# NCU00364 DUF1749-domain-containing protein in Neurospora crassa

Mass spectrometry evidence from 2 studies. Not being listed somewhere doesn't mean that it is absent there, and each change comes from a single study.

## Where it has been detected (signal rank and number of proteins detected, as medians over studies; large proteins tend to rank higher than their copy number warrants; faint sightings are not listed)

• conidia  #1400 of 3600 (1 study)
• cultured cells  #2000 of 3600 (1 study)
• mycelium  #2300 of 3600 (1 study)